PADG_03825 (NAD-specific glutamate dehydrogenase), Paracoccidioides brasiliensis

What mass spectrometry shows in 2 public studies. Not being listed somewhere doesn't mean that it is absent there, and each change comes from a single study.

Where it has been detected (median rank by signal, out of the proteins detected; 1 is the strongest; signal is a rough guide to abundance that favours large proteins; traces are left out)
* cultured cells — #93 of 1800 (1 study)
* yeast cells — #120 of 1200 (1 study)

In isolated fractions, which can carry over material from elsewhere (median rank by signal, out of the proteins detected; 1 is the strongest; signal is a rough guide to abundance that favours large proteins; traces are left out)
* cultured cells, extracellular vesicles — #14 of 660 (1 study)